Pseudomonas putida rsmG – Ribosomal RNA small subunit methyltransferase G

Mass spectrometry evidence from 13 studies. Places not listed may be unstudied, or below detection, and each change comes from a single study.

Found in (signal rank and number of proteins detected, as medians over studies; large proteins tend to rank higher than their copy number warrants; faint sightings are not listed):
- cultured cells; no. 990 of 2100 (13 studies, middle half 880 to 1000)

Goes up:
- Pseudomonas putida KT2440 CRISPRi strains engineered for isoprenol production; CRISPRi PP_0368+PP_0751+PP_0812 vs control strain: 1.9x (n=3)
- Pseudomonas putida KT2440 CRISPRi strains engineered for isoprenol production; CRISPRi PP_0368+PP_0751+PP_0813 vs control strain: 2.2x (n=3)
- Pseudomonas putida KT2440 CRISPRi strains engineered for isoprenol production; CRISPRi PP_0368+PP_0751+PP_4189 vs control strain: 2x (n=3)
- Pseudomonas putida KT2440 CRISPRi strains engineered for isoprenol production; CRISPRi PP_0368+PP_0812+PP_0814 vs control strain: 2x (n=3)
- Pseudomonas putida KT2440 CRISPRi strains engineered for isoprenol production; CRISPRi PP_0812+PP_0813+PP_4189 vs control strain: 1.6x (n=3)

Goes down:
- Pseudomonas putida KT2440 wild-type strain cultures; acetate vs glucose as carbon source: 4.1x (n=3)
- Pseudomonas putida KT2440 CRISPRi strains engineered for isoprenol production; CRISPRi PP_0751+PP_4192 vs control strain: 1.6x (n=3)
- Pseudomonas putida KT2440 CRISPRi strains engineered for isoprenol production; CRISPRi PP_0812+PP_0813 vs control strain: 1.6x (n=3)